**Sus scrofa Dynein light chain Tctex-type 3 (DYNLT3) [I3LUI9]**

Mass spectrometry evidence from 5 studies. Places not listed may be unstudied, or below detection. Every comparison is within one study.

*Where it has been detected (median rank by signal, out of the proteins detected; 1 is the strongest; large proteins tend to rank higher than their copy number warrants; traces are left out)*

- lung lower lobe: no. 1900 of 3200 (1 study)
- pancreas: no. 3400 of 6500 (2 studies, 3300 to 3600)
- caudate nucleus: no. 3100 of 5100 (1 study)
- lung: no. 4000 of 6100 (1 study)